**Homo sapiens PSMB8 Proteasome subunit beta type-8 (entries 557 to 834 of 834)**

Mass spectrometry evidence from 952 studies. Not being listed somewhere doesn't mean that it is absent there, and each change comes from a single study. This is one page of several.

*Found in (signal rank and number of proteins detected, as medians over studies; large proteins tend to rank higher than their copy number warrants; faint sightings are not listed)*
medulloblastoma  #3300 of 7700 (2 studies, 2900 to 3700)
tumor  #3000 of 6200 (1 study)
nasal mucosa  #2400 of 4000 (1 study)
Hep3B2.1-7 cells  #3100 of 6600 (1 study)
N/TERT-1 keratinocytes  #3200 of 6900 (1 study)
Hs 578T cells  #2900 of 5600 (2 studies, 2500 to 3300)
left atrium  #2800 of 5300 (1 study)
hepatic stellate cells  #3100 of 6400 (1 study)
TIG-3 cells  #3200 of 6700 (1 study)
ECRF24 cells  #2300 of 3300 (1 study)
Tig120 fibroblasts  #2300 of 3500 (1 study)
Huh7 cells  #3300 of 6800 (4 studies, 1800 to 5900)
craniopharyngioma  #2400 of 3600 (1 study)
hepatocyte-like cells  #2300 of 3300 (1 study)
HFFF-TERT fibroblasts  #3300 of 6900 (2 studies, 2900 to 3700)
right atrium  #2900 of 5200 (2 studies, 2800 to 3000)
fibroblasts (Homo sapiens with Murine respirovirus)  #3400 of 7300 (1 study)
MIA PaCa-2 cells  #3300 of 6700 (2 studies, 2200 to 4400)
HFFF-TERT fibroblasts (Homo sapiens with Vaccinia virus)  #3400 of 6900 (2 studies, 2900 to 3800)
Caco-2 cells (Homo sapiens with Severe acute respiratory syndrome coronavirus 2)  #3200 of 6100 (2 studies, 2900 to 3400)
1BR3-hTERT cells  #3500 of 7400 (1 study)
BT-474 cells  #2800 of 4800 (1 study)
cerebral cortex  #3200 of 6100 (2 studies, 2900 to 3500)
cerebellum  #2500 of 3700 (1 study)
left ventricle  #3200 of 6200 (3 studies, 2700 to 3400)
right atrial appendage  #2600 of 3900 (1 study)
GP2d cells  #3300 of 6200 (1 study)
MCF-7 cells  #3600 of 7400 (3 studies, 2900 to 4600)
proximal tubular epithelial cells  #3400 of 6400 (1 study)
Kasumi-1 cells  #3000 of 5000 (2 studies, 2100 to 3900)
HepAD38 cells  #2800 of 4400 (1 study)
HFFF-TERT fibroblasts (Homo sapiens with Human betaherpesvirus 5)  #3600 of 7000 (2 studies, 2100 to 5000)
JJN-3 cells  #4000 of 8400 (1 study)
stem cell-derived cardiomyocyte aggregates  #2700 of 4000 (1 study)
SW620 cells  #3600 of 6800 (3 studies, 3500 to 4000)
mesangial cells  #3600 of 6800 (1 study)
white matter  #3200 of 5200 (2 studies, 2500 to 3900)
OVCAR-8 cells  #3500 of 6300 (2 studies)
A549-hACE2 cells (Homo sapiens with Severe acute respiratory syndrome coronavirus 2)  #3600 of 6700 (1 study)
fibroblasts (Homo sapiens with human cytomegalovirus)  #3600 of 6600 (1 study)
A549-hACE2 cells  #3700 of 6700 (1 study)
HAP1 cells  #4100 of 8400 (3 studies, 3500 to 5400)
AGS cells  #3300 of 5300 (3 studies, 2200 to 3400)
UT-7 cells  #3500 of 5900 (1 study)
iPSC-derived retinal pigment epithelium  #4000 of 7600 (1 study)
cerebral organoids  #3800 of 6900 (2 studies, 2900 to 4700)
NCI-H929 cells  #4300 of 8500 (1 study)
cortical organoids  #3300 of 4800 (1 study)
mammary xenograft tumor (Homo sapiens with Mus musculus)  #4300 of 8100 (1 study)
A549-ACE2 cells (Homo sapiens with Severe acute respiratory syndrome-related coronavirus)  #3600 of 5700 (1 study)
CA1 region of hippocampus  #3500 of 5300 (1 study)
A549-ACE2 cells (Homo sapiens with Severe acute respiratory syndrome coronavirus 2)  #3600 of 5700 (1 study)
NCI-H23 cells  #3800 of 6100 (2 studies, 2200 to 5400)
VCaP cells  #4100 of 7100 (1 study)
induced pluripotent stem cells  #4800 of 9600 (3 studies, 4400 to 5400)
substantia nigra  #3600 of 5200 (1 study)
HFFF-TERT fibroblasts (Homo sapiens with human cytomegalovirus)  #3800 of 5800 (1 study)
HaCaT cells (Homo sapiens with Human alphaherpesvirus 1)  #4100 of 6600 (1 study)
H1299 cells  #4400 of 7500 (2 studies, 3800 to 4900)
OV231 cells  #4300 of 7200 (1 study)
A549-ACE2 cells  #3900 of 5700 (1 study)
retinal pigment epithelium  #4500 of 7100 (1 study)
COR-L24 cells  #5000 of 8500 (1 study)
PEO1 cells  #4300 of 6300 (1 study)
HFFF2 cells  #4500 of 6700 (1 study)
LM2 cells  #4800 of 7400 (1 study)
NCI-H1568 cells  #4800 of 7200 (1 study)
embryonic stem cells  #5300 of 8400 (2 studies, 4200 to 6400)
embryoid bodies  #5600 of 9500 (1 study)
HCT116 cells  #5600 of 9000 (1 study)

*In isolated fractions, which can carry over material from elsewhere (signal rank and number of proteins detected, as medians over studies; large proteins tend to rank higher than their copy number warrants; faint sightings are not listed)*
neutrophils, neutrophil extracellular traps  #45 of 640 (1 study)
LS1034 cells, culture medium  #260 of 5700 (1 study)
THP-1 cells, culture medium  #210 of 2000 (1 study)
PLB-985 cells, extracellular vesicles  #180 of 1500 (1 study)
cingulate gyrus, sarkosyl-insoluble fraction  #170 of 1100 (1 study)
apoptotic bodies, extracellular vesicles  #240 of 2200 (1 study)
PLB-985 cells, extracellular vesicles (Homo sapiens with Aspergillus fumigatus)  #210 of 1500 (1 study)
mesenchymal stromal cells, extracellular vesicles  #270 of 2200 (1 study)
3D bone model, culture medium  #280 of 2300 (1 study)
IMR-90 cells, soluble fraction  #500 of 7100 (1 study)
Brodmann area 39 cortex, sarkosyl-insoluble fraction  #210 of 1200 (1 study)
ASC52telo cells, extracellular vesicles  #410 of 3700 (1 study)
breast fibroblasts, extracellular vesicles  #230 of 1100 (1 study)
RL95-2 cells, extracellular vesicles  #270 of 1400 (1 study)
endothelial cells, extracellular vesicles  #240 of 1100 (1 study)
MOLM-14 cells, extracellular vesicles  #400 of 2800 (1 study)
monocyte-derived macrophages, culture medium  #230 of 930 (1 study)
COLO 205 cells, culture medium  #350 of 2200 (1 study)
THP-1 macrophages, culture medium  #260 of 1100 (2 studies, 240 to 280)
SUIT-2 cells, culture medium  #360 of 1900 (1 study)
AC16 cells, extracellular vesicles  #390 of 2000 (1 study)
BLaER1 cells, chromatin  #610 of 4800 (1 study)
HNSCC cell lines, culture medium  #490 of 3000 (1 study)
SW480 cells, culture medium  #580 of 3700 (2 studies, 550 to 600)
Jurkat cells, extracellular vesicles  #540 of 3100 (2 studies, 220 to 850)
pancreatic ductal adenocarcinoma cells, secretome  #590 of 3100 (1 study)
glioblastoma cells, culture medium  #550 of 2300 (2 studies, 520 to 580)
PANC-1 cells, culture medium  #470 of 1600 (1 study)
MDA-MB-231 cells, cytosol  #840 of 4200 (1 study)
HPDE cells, culture medium  #570 of 2000 (1 study)
MDA-MB-468 cells, culture medium  #640 of 2400 (1 study)
nasal epithelial cells, mucus  #870 of 4000 (1 study)
colorectal cancer organoids, culture medium  #860 of 3700 (1 study)
bronchial epithelial cells, mucus  #940 of 4000 (1 study)
liver, microsomes  #950 of 3800 (1 study)
colorectal cancer cell lines, culture medium  #1000 of 4100 (1 study)
hippocampus, lysis buffer extract  #1200 of 4300 (1 study)
A549 cells, late endosomes (Homo sapiens with Influenza A virus)  #1500 of 7200 (1 study)
engineered vascular tissue, soluble extract  #1700 of 8100 (1 study)
fibroblasts, cytosol (Homo sapiens with Murine respirovirus)  #1400 of 5900 (1 study)
lung cancer cell lines, culture medium  #1200 of 4100 (1 study)
fibroblasts, cytosol  #1500 of 6100 (1 study)
foreskin fibroblasts, cytoplasm  #1700 of 5900 (1 study)
angular gyrus, sarkosyl-insoluble fraction  #2000 of 7500 (1 study)

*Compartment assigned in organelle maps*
proteasome  U2OS cells, CFBE41o- cells
cytosol  NCI-H1975 cells, NCI-H2009 cells, NCI-H727 cells, THP-1 cells

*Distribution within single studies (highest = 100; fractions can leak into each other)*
kidney cancer cell lines 100, haematopoietic and lymphoid cancer cell lines 86, upper aerodigestive tract cancer cell lines 79, stomach cancer cell lines 73, down to endometrium cancer cell lines 17
HCC1954 cells 100, HCC70 cells 93, HCC1187 cells 92, HCC1937 cells 86, down to MCF7 cells 39
SUM149PT cells 100, BT-20 cells 95, MDA-MB-157 cells 72, HCC38 cells 64, down to MCF7 cells 33
MDA-MB-231 cells 100, MDA-MB-468 cells 92, HCC1937 cells 64, SUM185PE cells 50, down to HCC2157 cells 35
BT-20 cells 100, HCC1937 cells 58, MDA-MB-415 cells 57, T47D cells 8, down to MCF7 cells 1
MM1 cells 100, KG-1 cells 83, OCI-AML5 cells 82, PL-21 cells 78, down to Kasumi-1 cells 4
RPMI-7951 cells 100, SK-MEL-3 cells 74, SK-MEL-1 cells 43, SH-4 cells 42, down to A375 cells 37
SU.86.86 cells 100, KYSE-270 cells 75, TT cells 34, COR-L24 cells 8
HUVEC 100, iPSC-derived endothelial cells 12, induced pluripotent stem cells 9
Jurkat cells 100, CAL-33 cells 44, SK-N-AS cells 42, HEK293T cells 22
pelvis 100, skull 39, vertebra 38
stromal vascular fraction 100, white adipose tissue 45, adipocytes 13
SNU-387 cells 100, PH5CH hepatocytes 33, HLF cells 26, HLE cells 20, down to Huh7 cells 1
SW1990 cells 100, Panc 10.05 cells 92, AsPC-1 cells 41, HPAC cells 30, down to MIA PaCa-2 cells 5
Jurkat cells 100, GAMG cells 44, U2OS cells 18, HepG2 cells 14, down to HEK293 cells 1
SNU-387 cells 100, PH5CH-LTm cells 42, PH5CM-LTb1 cells 38, PH5CH cells 33, down to Huh7 cells 1
NCI-H1975 cells culture medium 100, NCI-H23 cells culture medium 38, NCI-H1437 cells culture medium 36
JHOC-5 cells 100, CaOV3 cells 96, SK-OV-3 cells 96, IGROV1 cells 67, down to KURAMOCHI cells 29
fractions of DiFi cells: heavy extracellular vesicles 100, non-vesicular fraction 81, extracellular vesicles 8
NOMO-1 cells 100, MOLM-16 cells 31, K562 cells 2
fractions of MDA-MB-231 cells: large extracellular vesicles 100, blebbisomes 87, motile vesicles 77, small extracellular vesicles 42

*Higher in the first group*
human 1BR3-hTERT immortalized fibroblasts | 6 Gy irradiation (48 h) vs untreated, in PBRM1 knockout cells | 1.4× (n=2)
human A549 lung carcinoma cells (lysate) | actinomycin D + nutlin-3a vs untreated | 12× (n=3)
human A549 cells | PR8 wild-type influenza A virus infection vs mock | 2× (n=6)
human A549 cells | NS1 G184R vs NS1 G184 virus (F103/M106 background) | 1.5× (n=6)
human A549 cells | NS1 G184R vs NS1 G184 virus (dsRNA-binding mutant, F103/M106 background) | 1.6× (n=6)
human A549 cells expressing doxycycline-induced V5-tagged proteins | IFNα (500 U/ml, 16 h) vs no IFNα, in V5-EGFP expressing cells | 7.1× (n=3)
human A549 cells with doxycycline-induced expression of a V5-tagged protein | interferon alpha (500 U/mL, 16 h) vs untreated, in eGFP-expressing cells | 5.4× (n=3)
human A549 lung adenocarcinoma cells | bleomycin (60 ug/mL, 72 h) vs DMSO control | 1.8× (n=5)
human A549 lung carcinoma cells | cisplatin vs dimethylformamide vehicle | 1.6× (n=5)
human A549 lung epithelial cells carrying an ISG15-promoter Renilla reporter (AIR cells) | wild-type IFN-beta 1x vs mock | 1.6× (n=3)
human A549 lung epithelial cells carrying an ISG15-promoter Renilla reporter (AIR cells) | wild-type IFN-beta 10x vs mock | 4.4× (n=3)
human A549 lung epithelial cells carrying an ISG15-promoter Renilla reporter (AIR cells) | IFN-beta deltaS13 1x vs mock | 3.8× (n=3)
human A549 lung epithelial cells carrying an ISG15-promoter Renilla reporter (AIR cells) | IFN-beta deltaS13 10x vs mock | 6.7× (n=3)
human A549 lung epithelial cells carrying an ISG15-promoter Renilla reporter (AIR cells) | IFN-beta deltaS13 vs wild-type IFN-beta, both at 1x dose | 2.3× (n=3)
human stem cell-derived lung alveolar type II epithelial cells | nsp15 H235A EndoU mutant vs wild-type SARS-CoV-2 (72 h) | 1.8× (n=3)
human stem cell-derived lung alveolar type II epithelial cells | nsp15 K290A EndoU mutant vs wild-type SARS-CoV-2 (72 h) | 2.1× (n=3)
extracellular vesicles isolated from human amniotic fluid | term vs second trimester gestation | 2.9× (n=6)
immortalized fetal human astrocytes (SV40) | interferon-gamma vs untreated | 2.1× (n=3)
human blood outgrowth endothelial cells grown in culture | interferon gamma vs untreated | 1.9× (n=3)
blood plasma fractions of elderly patients after depletion of abundant proteins | activated platelet-rich plasma vs platelet-poor plasma | 3.4× (n=32)
brain tissue from human donors | c9+FTLD-TDP vs healthy control | 1.5× (n=10)
cultured human brain endothelial cells | interferon gamma vs untreated | 2.9× (n=3)
human Caco-2 cells | TNFa-mix vs untreated | 2.3× (n=6)
human Calu-3 cells | SARS-CoV-2 infection (24 h) vs mock | 1.5× (n=3)
human Calu-3 lung adenocarcinoma cells | ancestral SARS-CoV-2 (3 days) vs not infected | 1.3× (n=3)
human Calu-3 lung adenocarcinoma cells | alpha variant SARS-CoV-2 (7 days) vs not infected | 1.3× (n=3)
colorectal cancer patient-derived organoid cells expanded in culture | interferon gamma (600 ng/ml, 48 h) vs DMSO vehicle control | 3.1× (n=3)
cultured human cancer cells carrying mutant p53 R273H | p53 and p62 double knockdown vs control shRNA | 1.8× (n=2)
conditioned medium of human DiFi colorectal cancer cells | 3D bioreactor vs 2D plate culture, supermeres | quantified only in Supermere 3D (n=3)
esophageal biopsies from humans | Barrett's esophagus vs normal esophagus | 2× (n=5)
esophageal epithelial biopsies from adults | eosinophilic esophagitis vs healthy control | 1.8× (n=10)
frontal cortex tissue homogenates from human donors | Alzheimer's disease (Braak 4-6) vs non-demented controls (Braak 0-3) | 1.7× (n=30)
human GSC456 glioblastoma stem cells | YRDC knockdown vs control knockdown, both in high threonine medium | 1.7× (n=4)
human HFF-1 foreskin fibroblasts | HCMV infection (48 h) vs mock, in ZAP knockout cells | 2.1× (n=4)
human HFF-1 foreskin fibroblasts | HCMV infection (72 h) vs mock, in ZAP knockout cells | 1.6× (n=4)
cultured human umbilical vein endothelial cells | interferon gamma vs untreated | 2.1× (n=3)
proliferative early-passage human IMR90 lung fibroblasts | serum starvation (0.01% FBS, 1 day) vs complete medium | 1.6× (n=3)
human IMR90 lung fibroblasts | replicative senescence vs proliferative cells | 1.5× (n=4)
intestinal biopsies (ileum or colon) from newly diagnosed, treatment-naive patients and healthy controls | Crohn's disease vs healthy control | 2× (n=67)
small extracellular vesicles from the supernatant of human iPSC-derived astrocytes | TNFα and IL-1β stimulation (14 days) vs unstimulated | 4.4× (n=5)
human induced pluripotent stem cells differentiated into keratinocytes in culture | day 17 of differentiation vs day 0 | 3.2× (n=5)
macrophages differentiated from human induced pluripotent stem cells | IFNγ plus LPS (48 h) vs untreated | 2.3× (n=3)
macrophages differentiated from human induced pluripotent stem cells | IFNγ plus LPS vs IL-4 (48 h) | 2.4× (n=3)
human jejunal enteroids derived from adult stem cells | basal-out suspension culture vs Matrigel culture, both in differentiation medium for 6 days | 1.6× (n=4)
human JeKo-1 mantle cell lymphoma cells with CRISPR activation | CTL019 CAR-T cells (3 days) vs no CAR-T cells, non-targeting control | 1.6× (n=3)
surgically resected lung tissue from lung adenocarcinoma patients | lung adenocarcinoma vs matched adjacent normal lung | 2× (n=22)
airway cells laser-microdissected from human lung tissue sections | fibrotic honeycomb airways vs non-fibrotic control airways | 2.1× (n=6)
human MD55A3 melanoma cells | IFNγ (250 U/ml, 48 h) vs untreated | 3.9× (n=2)
human MDA-MB-231 triple-negative breast cancer cells | cisplatin-resistant vs cisplatin-sensitive | 4.6× (n=3)
human MDA-MB-231 breast cancer cells | palbociclib (7 days) vs DMSO, in serum-containing medium | 1.6× (n=2)
human MDA-MB-231 breast cancer cells | palbociclib (7 days) vs DMSO, serum-free medium for the last 24 h | 1.4× (n=3)
serum-free culture medium of human MDA-MB-231 breast cancer cells | palbociclib (7 days) vs DMSO | 1.4× (n=3)
human MDA-MB-231 breast cancer cells vs human MCF-10A breast epithelial cells | MDA-MB-231 triple-negative breast cancer cells vs non-tumorigenic MCF-10A cells | 1.6× (n=9)
human MDA-MB-231 triple-negative breast cancer cells | radioresistant vs parental (radiosensitive) | 2.2× (n=3)
WHO grade I meningioma tumour tissue from patients | formalin-fixed paraffin-embedded vs fresh frozen preservation | 2.2× (n=8)
human MiaPaCa-2 pancreatic cancer cells | FT709 (10 µM, 24 h) vs DMSO | 3.4× (n=6)
extracellular vesicles secreted by human MOLM-14 acute myeloid leukemia cells | 10 nM crenolanib plus 50 nM HPI-1 vs DMSO control | 1.4× (n=3)
human NCI-H1944 lung adenocarcinoma cells | IFN-γ (24 h) vs no IFN-γ, both with negative control siRNA | 1.7× (n=3)
human NCI-H1944 lung adenocarcinoma cells | IFN-γ (48 h) vs no IFN-γ, both with negative control siRNA | 2× (n=3)
human NCI-H1944 lung adenocarcinoma cells | IFN-γ (24 h) vs no IFN-γ, both with PTP4A1 siRNA | 1.6× (n=3)
human NCI-H1944 lung adenocarcinoma cells | IFN-γ (48 h) vs no IFN-γ, both with PTP4A1 siRNA | 1.8× (n=3)
human PANC-1 pancreatic cancer cells | RMC-7977 (168 h) vs DMSO | 2× (n=3)
formalin-fixed paraffin-embedded pancreas tissue from people | pancreatoblastoma vs normal | 1.7× (n=9)
formalin-fixed paraffin-embedded pancreas tissue from people | pancreatic ductal adenocarcinoma vs normal | 3.4× (n=9)
pancreatic cells differentiated in vitro from human embryonic stem cell line HUES8 | day 59 duct-like organoids vs day 13 pancreatic progenitors | 6.5× (n=3)
human PaTu-8902 pancreatic cancer cells | 500 nM brequinar (7 days) vs DMSO | 2× (n=3)
human PaTu-8902 pancreatic cancer cells | 5 uM brequinar (7 days) vs DMSO | 2.7× (n=3)
human PC-3 prostate cancer cells | long-term zinc treatment vs untreated | 2.7× (n=3)
laser-microdissected cells from formalin-fixed prostate tissue of a patient with signet ring cell carcinoma | signet ring carcinoma cells vs non-cancerous epithelial cells | 2.2× (n=3)
human ReNcell neural stem cells differentiated into neurons | day 18 vs day 0 of neuronal induction, 2D culture | 1.7× (n=2)
human RPE1 cells arrested in G1 with palbociclib | enlarged cells vs contact-inhibited cells, both in palbociclib for 6 days | 1.3× (n=3)
human SH-SY5Y neuroblastoma cells | differentiation for 10 days vs undifferentiated, wild type | 3.1× (n=3)
human SK-HEP-1 hepatocellular carcinoma cells | 3D culture vs 2D culture | 1.5× (n=4)
skin tape strips from adults with moderate-to-severe atopic dermatitis, abrocitinib arm | abrocitinib 4 weeks vs before treatment, lesional skin | 2× (n=11)
human SNU-C5 colorectal cancer cells | IFNγ priming vs no priming, both infected with EPEC-0 for 2 h | 2.6× (n=2)
human SNU-C5 colorectal cancer cells | IFNγ priming vs no priming, both infected with EPEC-1 for 2 h | 2.2× (n=2)
tear fluid collected on Schirmer strips from human adults | Sjögren's syndrome dry eye vs healthy subjects | 2.1× (n=6)
post-mortem middle temporal lobe grey matter from human donors | early-onset Alzheimer's disease vs age-matched cognitively unimpaired younger controls | 1.7× (n=11)
human U251 glioblastoma cells under continuous temozolomide treatment | temozolomide for 6 days vs untreated | 1.7× (n=5)
human U251 glioblastoma cells under continuous temozolomide treatment | temozolomide for 10 days vs untreated | 1.8× (n=5)
human U251 glioblastoma cells under continuous temozolomide treatment | temozolomide for 13 days vs untreated | 1.5× (n=5)
human U-2 OS osteosarcoma cells | IFN-γ (24 h) vs untreated control at 24 h | 11× (n=3)
voided urine of symptomatic post-menopausal women | endometrial cancer vs symptomatic controls without cancer | 1.7× (n=49)
tissue-engineered human veins | reconditioning with whole blood vs decellularized | 1.7× (n=15)

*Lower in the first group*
human 22Rv1 prostate cancer cells vs human RWPE-1 benign prostate epithelial cells | 22Rv1 prostate cancer cells vs benign RWPE-1 cells, both in MEM | 3.1× (n=3)
human A1847 ovarian cancer cells | thalidomide-degrader-resistant vs parental | 4.7× (n=4)
serum from human adults depleted of abundant proteins | 4 months after COVID-19 vs acute phase | 2.2× (n=16)
human bone marrow-derived mesenchymal stromal cells expanded in culture | adipogenic differentiation (14 days) vs undifferentiated | 3.8× (n=5)
primary normal human epidermal keratinocytes (NHEK) expanded in culture | UVA irradiation (7 days) vs unirradiated | quantified only in control 7 d (n=3)
patient-derived GNS166 glioma stem cells cultured as adherent neural stem cell cultures | 5 µM FRB44 vs untreated | 1.6× (n=4)
patient-derived GNS166 glioma stem cells cultured as adherent neural stem cell cultures | 5 µM FRB56 vs untreated | 1.8× (n=4)
human NCI-H1299 lung adenocarcinoma cells | PFN1 overexpression vs empty vector | 2.6× (n=3)
immature hepatocytes (day 16 of differentiation) derived from human embryonic stem cells | HNF4A DNA-binding domain deletion vs wild type, at day 16 | quantified only in Day 16 WT (n=4)
human HL-60 acute myeloid leukemia cells | venetoclax-azacitidine resistant subline vs parental | 2.7× (n=4)
H9 human embryonic stem cells differentiating into induced neurons by NGN2 induction | day 1 vs day 0 of neuronal differentiation | 1.3× (n=2)
H9 human embryonic stem cells differentiating into induced neurons by NGN2 induction | day 2 vs day 0 of neuronal differentiation | 2.2× (n=2)
H9 human embryonic stem cells differentiating into induced neurons by NGN2 induction | day 4 vs day 0 of neuronal differentiation | 5.2× (n=2)
H9 human embryonic stem cells differentiating into induced neurons by NGN2 induction | day 6 vs day 0 of neuronal differentiation | 11× (n=2); this study has 3 more such comparisons
human iPSC-derived cells carrying doxycycline-inducible NGN2, cultured feeder-free | day 7 of neuronal induction vs undifferentiated iPSCs | quantified only in iPSC (n=3)
human iPSC-derived cells carrying doxycycline-inducible NGN2, cultured feeder-free | day 14 of neuronal induction vs undifferentiated iPSCs | quantified only in iPSC (n=3)
human induced pluripotent stem cells 201B7 vs human dermal fibroblasts HDF1388 in culture | iPSC 201B7 vs parental dermal fibroblasts | 5× (n=3)
human K029A melanoma cells | chronic BRAF-inhibitor resistant vs parental, both DMSO-treated | 1.4× (n=3)
culture medium of human kidney PDGFRβ+ mesenchymal cells | TGF-β1 (72 h) vs untreated | 1.4× (n=3)
culture medium of human kidney PDGFRβ+ mesenchymal cells | TGF-β1 (96 h) vs untreated | 1.8× (n=3)
liver tissue from patients with hepatocellular carcinoma | hepatocellular carcinoma tumor vs adjacent non-tumor tissue | 1.7× (n=124)
human LNCaP prostate cancer cells vs human RWPE-1 benign prostate epithelial cells | LNCaP prostate cancer cells vs benign RWPE-1 cells, both in MEM | 4× (n=3)
human MCF7 breast cancer cells | long-term estrogen-deprived (LTED) cells in their own estrogen-free medium vs parental cells in normal medium | quantified only in parental (n=3)
neutrophil extracellular traps released by human blood neutrophils | PAR2 agonist AC 264613 (100 µM, 3 h) vs untreated | 2.4× (n=3)
sputum of adults and adolescents | primary ciliary dyskinesia vs cystic fibrosis before therapy | 1.9× (n=29)
human UM-Chor1 chordoma cells expressing Cas9 | TBXT-inhibiting DARPin D4 vs control DARPin E3_5, both with non-targeting sgRNA | 1.5× (n=3)

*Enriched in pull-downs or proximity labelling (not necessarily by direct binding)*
immunoprecipitates from human 59M ovarian cancer cells | anti-PPP4R3B vs IgG, control shRNA | quantified only in ctrl R3B IP (n=3)
human cerebrospinal fluid peptides in the flow-through of mixed-mode anion exchange glycopeptide enrichment | nanoparticle set A enrichment vs no nanoparticles | quantified only in Nanoparticle A (n=2)
human cerebrospinal fluid peptides in the flow-through of mixed-mode anion exchange glycopeptide enrichment | nanoparticle set B enrichment vs no nanoparticles | quantified only in Nanoparticle B (n=2)
WEL028 probe streptavidin pull-downs from human HL-60 cells differentiated towards macrophages with PMA (16 nM, 48 h) | WEL028 (1 µM, 48 h) probe pull-down vs DMSO vehicle, FES S700C knock-in | quantified only in S700C WEL028 (n=3)
streptavidin pull-downs from human cells with doxycycline-induced NRAS Q61R expression after 14 days of senescence induction | 673A-MA probe pull-down vs DMSO no-probe control | 9.9× (n=4)
KMT2A-rearranged B-cell precursor acute lymphoblastic leukemia patient-derived xenograft cells isolated from spleens of NSG mice | surface biotinylation pull-down vs non-biotinylated control | 3.8× (n=11)
immunoprecipitates from human U2OS cells | anti-SUMO2/3 IP vs control IgG IP, in wild-type cells | 2.5× (n=3)

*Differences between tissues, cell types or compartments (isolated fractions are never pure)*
Homo sapiens A549 cells | late vs early endosomes, infected without amphotericin B | 1.9× higher (n=3)
Homo sapiens | primary adipocytes vs stromal vascular fraction | 7.9× lower (n=7)
Homo sapiens ascites | EV-rich SEC fraction vs bulk protein SEC fraction | 4.5× lower (n=12)
extracellular vesicles isolated by density gradient from postmortem brain tissue of individuals with Alzheimer's disease | density fraction 4 (endo-lysosomal-enriched EVs) vs fraction 1 (plasma membrane-enriched EVs) | 2.2× lower (n=8)
extracellular vesicles isolated by density gradient from postmortem brain tissue of individuals with Alzheimer's disease | density fraction 7 (mitochondria-enriched EVs) vs fraction 4 (endo-lysosomal-enriched EVs) | 1.8× lower (n=8)
extracellular vesicles isolated by density gradient from postmortem brain tissue of individuals with Alzheimer's disease | density fraction 8 vs fraction 1 | 2.2× lower (n=5)
washed milk fat globules from human breast milk | milk fat globule membrane fraction vs intact milk fat globules | 2× lower (n=12)
Homo sapiens CD4+ T cells | nucleus vs cytosol, resting cells | 2.6× lower (n=3)
Homo sapiens CD4+ T cells | membrane/organelle fraction vs cytosol, resting cells | 1.8× lower (n=3)
Homo sapiens | CD8+ T cells vs B cells | 1.6× higher (n=4)
cortical brain tissue of healthy adult humans | isolated cerebral vessels vs bulk cortical tissue | 2.4× higher (n=4)
conditioned medium of human DiFi colorectal cancer cells | exomeres vs extracellular vesicle pellet, 2D culture | 4.9× higher (n=3)
conditioned medium of human DiFi colorectal cancer cells | supermeres vs extracellular vesicle pellet, 2D culture | quantified only in EV pellet 2D (n=3)
conditioned medium of human DiFi colorectal cancer cells | exomeres vs extracellular vesicle pellet, 3D culture | 3.6× higher (n=3)
conditioned medium of human DiFi colorectal cancer cells | supermeres vs extracellular vesicle pellet, 3D culture | 3.1× lower (n=3); this study has 2 more such comparisons
laser-capture microdissected formalin-fixed lung tissue from humans | fibroblastic foci vs IPF alveoli | 2.2× lower (n=12)
Homo sapiens | HCT116 vs HCT15 cells, both with BSA vehicle | quantified only in HCT15 BSA (n=6)
Homo sapiens | HepG2 cells vs PH5CH hepatocytes | 2.2× lower (n=3)
Homo sapiens | HUVECs vs iPSCs | 7.6× higher (n=3)
Homo sapiens | KURAMOCHI vs CAOV3 cells | 3.3× lower (n=6)
extracellular vesicles from human MDA-MB-231 breast cancer cells | MoVes vs small EVs | 1.8× higher (n=3)
Homo sapiens | skull vs pelvis | 2.6× lower (n=15)
Homo sapiens | fibroblast-like synoviocytes vs mesenchymal stromal cells | 2.7× higher (n=5)
Homo sapiens | whole adipose tissue vs stromal vascular fraction | 2.1× lower (n=7)